# Xyloglucan endotransglucosylase/hydrolase (GLYMA_02G068900), Glycine max [A0A0R0KYU7]

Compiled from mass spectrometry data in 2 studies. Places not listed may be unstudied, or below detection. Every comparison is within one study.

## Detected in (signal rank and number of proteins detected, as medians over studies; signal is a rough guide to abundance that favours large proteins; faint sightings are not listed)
- root	#1300 of 5500 (1 study)
- leaf	#2800 of 7200 (1 study)

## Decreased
- flooding (2 days) vs non-flooded, in wild type, in roots including hypocotyl of 4-day-old soybean seedlings, cultivar Enrei: 2.4x (n=3)
- flooding (2 days) vs non-flooded, in mutant line, in roots including hypocotyl of 4-day-old soybean seedlings, flooding-tolerant mutant line: 3.3x (n=3)